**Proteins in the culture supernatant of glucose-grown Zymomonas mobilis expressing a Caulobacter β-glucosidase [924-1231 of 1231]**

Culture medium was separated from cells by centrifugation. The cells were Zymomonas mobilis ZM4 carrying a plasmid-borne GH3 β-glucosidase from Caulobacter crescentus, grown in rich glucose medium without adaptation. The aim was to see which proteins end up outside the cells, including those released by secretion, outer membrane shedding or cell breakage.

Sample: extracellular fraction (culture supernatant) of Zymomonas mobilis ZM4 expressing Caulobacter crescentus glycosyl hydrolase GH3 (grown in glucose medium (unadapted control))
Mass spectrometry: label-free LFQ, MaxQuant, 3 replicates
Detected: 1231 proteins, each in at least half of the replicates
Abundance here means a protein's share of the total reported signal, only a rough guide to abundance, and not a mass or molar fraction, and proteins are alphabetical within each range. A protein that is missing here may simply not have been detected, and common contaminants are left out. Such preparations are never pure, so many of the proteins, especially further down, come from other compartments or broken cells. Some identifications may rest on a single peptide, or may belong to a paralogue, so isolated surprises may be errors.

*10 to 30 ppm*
coaD – Phosphopantetheine adenylyltransferase
cysG – Siroheme synthase
dnaJ – Chaperone protein DnaJ
gntP – Gluconate permease
lipA – Lipoyl synthase
miaB – tRNA-2-methylthio-N(6)-dimethylallyladenosine synthase
mnmG – tRNA uridine 5-carboxymethylaminomethyl modification enzyme MnmG
queA – S-adenosylmethionine:tRNA ribosyltransferase-isomerase
queC – 7-cyano-7-deazaguanine synthase
rpoH – RNA polymerase sigma factor RpoH
rsmG – Ribosomal RNA small subunit methyltransferase G
rsmH – Ribosomal RNA small subunit methyltransferase H
ruvA – Holliday junction branch migration complex subunit RuvA
shc – Squalene--hopene cyclase
thyA – Thymidylate synthase
trmB – tRNA (guanine-N(7)-)-methyltransferase
tyrC – Cyclohexadienyl dehydrogenase
uppS – Isoprenyl transferase
xseA – Exodeoxyribonuclease 7 large subunit
ZMO0003
ZMO0057 – Phage protein
ZMO0059 – Glycerate kinase
ZMO0086 – GTP pyrophosphokinase rsh
ZMO0114 – Glutamine amidotransferase of anthranilate synthase
ZMO0121 – Replication-associated recombination protein A
ZMO0139 – Aminoglycoside phosphotransferase
ZMO0161 – MotA/TolQ/ExbB proton channel
ZMO0162 – Protein TolR
ZMO0215 – 5-formyltetrahydrofolate cyclo-ligase
ZMO0224 – Methionine biosynthesis protein MetW
ZMO0275 – ABC transporter related protein
ZMO0282 – Efflux transporter, RND family, MFP subunit
ZMO0297 – CNNM transmembrane domain-containing protein
ZMO0354
ZMO0397 – Uncharacterized protein
ZMO0411
ZMO0419 – Phospholipid/glycerol acyltransferase
ZMO0429 – Iron-sulfur cluster assembly accessory protein
ZMO0497
ZMO0537
ZMO0571 – Binding-protein-dependent transport systems inner membrane component
ZMO0576 – Pseudouridine synthase
ZMO0634 – Flagellar M-ring protein FliF
ZMO0643 – Flagellar motor switch protein FliM
ZMO0644 – Flagellar motor switch protein FliN
ZMO0657 – Arginine/ornithine succinyltransferase subunit
ZMO0706
ZMO0713 – Ppx/GppA phosphatase
ZMO0757 – TPR repeat-containing protein
ZMO0760 – Glyoxalase/bleomycin resistance protein/dioxygenase
ZMO0785 – Putative pre-16S rRNA nuclease
ZMO0836
ZMO0846 – Sodium/hydrogen exchanger
ZMO0864 – Cytidine deaminase
ZMO0867 – Hopanoid-associated sugar epimerase
ZMO0888 – Resolvase domain protein
ZMO0910 – ABC transporter related protein
ZMO0919 – diguanylate cyclase
ZMO0930 – DUF2570 domain-containing protein
ZMO0932 – Secretion activator protein
ZMO0958 – Cytochrome c1
ZMO0962 – N-acetylglucosamine-6-phosphate deacetylase
ZMO0963 – Transcriptional regulator, TetR family
ZMO0984 – Peptidase M23
ZMO0992 – Peptidase S10 serine carboxypeptidase
ZMO0998
ZMO1005 – Methyltransferase
ZMO1013 – dTTP/UTP pyrophosphatase
ZMO1015 – ABC-type transport auxiliary lipoprotein component domain-containing protein
ZMO1016 – Mammalian cell entry related domain protein
ZMO1017 – ABC transporter related protein
ZMO1042 – TPM domain-containing protein
ZMO1054
ZMO1057 – GCN5-related N-acetyltransferase
ZMO1093 – Hydrolase, TatD family
ZMO1098 – DNA 3'-5' helicase
ZMO1105 – histidine kinase
ZMO1158 – Aspartate racemase
ZMO1171 – beta-N-acetylhexosaminidase
ZMO1190
ZMO1192 – Molybdopterin-synthase adenylyltransferase
ZMO1203
ZMO1233 – mannose-1-phosphate guanylyltransferase
ZMO1287 – Glycosyl transferase group 1
ZMO1301 – WavE lipopolysaccharide synthesis
ZMO1318 – Thymidylate kinase
ZMO1325 – Nucleotide-binding protein ZMO1325
ZMO1327 – Phosphocarrier, HPr family
ZMO1355 – ABC transporter related protein
ZMO1389 – Cytochrome c biogenesis protein transmembrane region
ZMO1404 – RNA polymerase, sigma-24 subunit, ECF subfamily
ZMO1439 – Nitrilase/cyanide hydratase and apolipoprotein N-acyltransferase
ZMO1447 – GumN family protein
ZMO1463 – TonB-dependent receptor
ZMO1475 – TonB-dependent receptor plug
ZMO1484 – UvrD/REP helicase
ZMO1485 – Deoxyguanosinetriphosphate triphosphohydrolase
ZMO1525 – RND efflux system, outer membrane lipoprotein, NodT family
ZMO1536 – ATPase involved in DNA repair
ZMO1549 – BolA family protein
ZMO1579 – Hydrolases of the alpha/beta superfamily K06889
ZMO1590 – ABC transporter related protein
ZMO1633 – DUF2628 domain-containing protein
ZMO1641 – DUF4136 domain-containing protein
ZMO1651 – phosphoenolpyruvate--protein phosphotransferase
ZMO1672 – Uncharacterized protein
ZMO1696 – Zinc-type alcohol dehydrogenase-like protein
ZMO1702 – DNA translocase FtsK
ZMO1703 – Ubiquinone biosynthesis hydroxylase, UbiH/UbiF/VisC/COQ6 family
ZMO1747 – Methylenetetrahydrofolate reductase
ZMO1761
ZMO1769 – Lipoprotein
ZMO1772 – NAD(P)H quinone oxidoreductase, PIG3 family
ZMO1787 – Uncharacterized protein
ZMO1790 – ABC transporter related protein
ZMO1808 – Uncharacterized protein
ZMO1853 – Dihydrodipicolinate synthetase
ZMO1872 – DUF4230 domain-containing protein
ZMO1896
ZMO1903 – Hydroxymethylbilane synthase
ZMO1922 – Capsule polysaccharide biosynthesis protein
ZMO1947 – Endoribonuclease L-PSP
ZMO1983 – SMP-30/Gluconolaconase/LRE domain protein
ZMO1989 – Methylated-DNA/protein-cysteine methyltransferase
ZMO2012 – Carrier domain-containing protein
ZMO2014 – Uncharacterized protein
ZMOp32x004
ZMOp32x011
ZMOp33x003
ZMOp33x004
ZMOp33x021
ZMOp36x043
ZMOp39x031
ZMOp39x034

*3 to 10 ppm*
aroK – Shikimate kinase
bioB – Biotin synthase
dgtP – Deoxyguanosinetriphosphate triphosphohydrolase-like protein
lolD – Lipoprotein-releasing system ATP-binding protein LolD
metXA – Homoserine O-acetyltransferase
nadK – NAD kinase
nrdR – Transcriptional repressor NrdR
rlmE – Ribosomal RNA large subunit methyltransferase E
rmuC – DNA recombination protein RmuC homolog
rnhA – Ribonuclease H
rsmA – Ribosomal RNA small subunit methyltransferase A
ruvB – Holliday junction branch migration complex subunit RuvB
trmD – tRNA (guanine-N(1)-)-methyltransferase
truA – tRNA pseudouridine synthase A
uvrB – UvrABC system protein B
ZMO0002 – Aminotransferase class I and II
ZMO0011 – RiboL-PSP-HEPN domain-containing protein
ZMO0037 – PTS IIA-like nitrogen-regulatory protein PtsN
ZMO0039
ZMO0060 – Uncharacterized protein
ZMO0092 – Uncharacterized protein
ZMO0116 – Transcriptional regulator, BadM/Rrf2 family
ZMO0143 – ABC transporter related protein
ZMO0164 – Cell division and transport-associated protein TolA
ZMO0175 – Uncharacterized protein
ZMO0190 – Transcriptional regulator, RpiR family
ZMO0195 – N-acetylmuramoyl-L-alanine amidase
ZMO0222 – DUF1330 domain-containing protein
ZMO0233 – SnoaL-like domain-containing protein
ZMO0271
ZMO0283 – Efflux pump membrane transporter
ZMO0285 – RND efflux system, outer membrane lipoprotein, NodT family
ZMO0306 – Glycosyl transferase group 1
ZMO0341 – Short-chain dehydrogenase/reductase SDR
ZMO0343 – Probable branched-chain-amino-acid aminotransferase
ZMO0345 – Endonuclease/exonuclease/phosphatase
ZMO0381 – Uncharacterized protein
ZMO0388 – Uncharacterized protein
ZMO0403 – Ppx/GppA phosphatase
ZMO0418 – DUF218 domain-containing protein
ZMO0476 – Riboflavin biosynthesis protein RibD
ZMO0502 – Uncharacterized protein
ZMO0505 – Uncharacterized RNA pseudouridine synthase ZMO0505
ZMO0507 – Protein ZMO0507
ZMO0573 – Glutaredoxin, GrxB family
ZMO0578 – Sodium:dicarboxylate symporter
ZMO0589
ZMO0624
ZMO0625 – Cobyrinic acid ac-diamide synthase
ZMO0626 – RNA polymerase, sigma 28 subunit, FliA/WhiG
ZMO0658 – Peptidase M20
ZMO0664 – Dicarboxylate transport domain-containing protein
ZMO0675 – Transcriptional regulator, LysR family
ZMO0678 – Nitroreductase
ZMO0683 – CRISPR-associated protein, Csy2 family
ZMO0685 – CRISPR-associated protein, Csy4 family
ZMO0758 – Isochorismatase hydrolase
ZMO0759
ZMO0770 – Magnesium transporter MgtE
ZMO0777 – Beta-lactamase domain protein
ZMO0778 – Acriflavin resistance protein
ZMO0801 – Secretion protein HlyD family protein
ZMO0805 – NLP/P60 protein
ZMO0825 – Peptidoglycan glycosyltransferase
ZMO0850 – Sigma54 specific transcriptional regulator, Fis family
ZMO0865 – Replicative DNA helicase
ZMO0877 – Uncharacterized protein
ZMO0893 – Beta-lactamase
ZMO0894 – NERD domain protein
ZMO0909 – Glycosyl transferase group 1
ZMO0928 – Peptidase S58 DmpA
ZMO0929 – Uncharacterized protein
ZMO0934 – Uncharacterized protein
ZMO0940 – Transcriptional regulator, MarR family
ZMO0951 – coproporphyrinogen oxidase
ZMO0952
ZMO0978 – Periplasmic binding protein
ZMO0996 – MscS Mechanosensitive ion channel
ZMO0999 – Threonylcarbamoyl-AMP synthase
ZMO1012 – Uncharacterized protein
ZMO1018 – Phospholipid/cholesterol/gamma-HCH transport system permease protein
ZMO1029 – ABC transporter related protein
ZMO1055 – Diguanylate cyclase/phosphodiesterase
ZMO1059 – dihydroneopterin aldolase
ZMO1064 – Phage shock protein B
ZMO1065 – Phage shock protein C, PspC
ZMO1071 – MiaB-like tRNA modifying enzyme
ZMO1084 – Cyclic di-GMP-binding protein
ZMO1099 – Double-strand break repair protein AddB
ZMO1118 – Glutathione S-transferase domain protein
ZMO1164 – Phosphate regulon transcriptional regulatory protein PhoB
ZMO1213 – Uncharacterized protein
ZMO1242 – Uncharacterized protein ZMO1242
ZMO1243 – Uncharacterized protein ZMO1243
ZMO1254 – Redoxin domain protein
ZMO1264 – Mandelate racemase/muconate lactonizing protein
ZMO1283 – Transcriptional regulator, LacI family
ZMO1311
ZMO1364 – Coproporphyrinogen-III oxidase
ZMO1365 – diguanylate cyclase
ZMO1386 – 5-bromo-4-chloroindolyl phosphate hydrolysis protein
ZMO1391 – Diacylglycerol kinase catalytic region
ZMO1449 – Mannitol dehydrogenase domain protein
ZMO1455 – Resolvase domain protein
ZMO1458 – Uncharacterized protein
ZMO1506 – Uncharacterized protein
ZMO1524 – EamA domain-containing protein
ZMO1530 – KpsF/GutQ family protein
ZMO1541 – Ferrous iron transport protein B
ZMO1561 – Short-chain dehydrogenase/reductase SDR
ZMO1567 – Aminoglycoside phosphotransferase
ZMO1569 – Pyruvate formate-lyase-activating enzyme
ZMO1576 – Short-chain dehydrogenase/reductase SDR
ZMO1625
ZMO1650 – Beta-lactamase
ZMO1662
ZMO1669
ZMO1670 – Uncharacterized protein
ZMO1699 – Exodeoxyribonuclease III Xth
ZMO1704 – Peptidase S16 lon domain protein
ZMO1745 – Methionine synthase
ZMO1766 – Mg2 transporter protein CorA family protein
ZMO1784 – Uncharacterized protein
ZMO1806 – Acetyltransferase
ZMO1859 – Carbohydrate-selective porin OprB
ZMO1875 – Aldolase
ZMO1923 – Sulfatase
ZMO1956 – DNA repair protein RecN
ZMO1962 – histidine kinase
ZMO1975 – Ornithine cyclodeaminase/mu-crystallin
ZMO1978 – ParB-like partition protein
ZMO1998
ZMOp32x002
ZMOp32x007
ZMOp32x008
ZMOp32x009
ZMOp32x029
ZMOp33x002
ZMOp33x005
ZMOp33x015
ZMOp36x006
ZMOp36x008
ZMOp36x020
ZMOp36x038
ZMOp36x039
ZMOp39x005
ZMOp39x007
ZMOp39x009
ZMOp39x010
ZMOp39x027

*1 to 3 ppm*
aat – Leucyl/phenylalanyl-tRNA--protein transferase
mnmE – tRNA modification GTPase MnmE
ZMO0197 – Penicillin-binding protein 1A
ZMO0255 – Type I secretion membrane fusion protein, HlyD family
ZMO0290 – DUF445 domain-containing protein
ZMO0391 – Uncharacterized protein
ZMO0597 – Uncharacterized protein
ZMO0601 – histidine kinase
ZMO0659 – HAD-superfamily subfamily IB hydrolase, TIGR01490
ZMO0882 – Methyl-accepting chemotaxis sensory transducer
ZMO1101 – tRNA threonylcarbamoyladenosine biosynthesis protein TsaE
ZMO1170 – Antibiotic biosynthesis monooxygenase
ZMO1173 – Translocation and assembly module TamB C-terminal domain-containing protein
ZMO1186 – Lytic transglycosylase catalytic
ZMO1216 – histidine kinase
ZMO1326 – PTS system fructose subfamily IIA component
ZMO1622
ZMO1677 – Adenine DNA glycosylase
ZMO1735 – Glycosyl transferase group 1
ZMO1813
ZMO1915
ZMO1920 – Sulfur globule protein
ZMO2026 – Uncharacterized protein
ZMOp39x013